SCFD1 Sec1 family domain containing 1, Equus caballus

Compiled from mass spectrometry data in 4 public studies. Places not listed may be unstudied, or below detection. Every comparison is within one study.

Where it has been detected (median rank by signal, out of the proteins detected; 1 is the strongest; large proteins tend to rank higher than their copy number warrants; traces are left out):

- myofibroblasts: no. 620 of 3200 (1 study)
- left ventricle: no. 1200 of 4500 (1 study)
- right ventricle: no. 1300 of 4600 (1 study)
- right atrium: no. 1300 of 4800 (1 study)
- left atrium: no. 1300 of 4500 (1 study)
- articular cartilage: no. 1200 of 3000 (1 study)
- deep digital flexor tendon: no. 1900 of 3900 (1 study)
- superficial digital flexor tendon: no. 2100 of 4600 (1 study)
- common digital extensor tendon: no. 1900 of 3800 (1 study)